**LOC100820155, 2,3-bisphosphoglycerate-independent phosphoglycerate mutase in Glycine max**

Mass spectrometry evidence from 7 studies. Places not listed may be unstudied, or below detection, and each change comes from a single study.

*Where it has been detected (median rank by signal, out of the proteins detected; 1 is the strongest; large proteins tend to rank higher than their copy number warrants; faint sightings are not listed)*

- leaf [#470 of 4500 (2 studies, 190 to 750)]
- alternative protein food [#540 of 4300 (1 study)]
- seed [#610 of 3500 (1 study)]
- root [#1100 of 5500 (1 study)]
- tofu [#620 of 1300 (1 study)]
- miso (microbial community with Glycine max) [#610 of 1200 (1 study)]
- radicle [#1300 of 3100 (1 study)]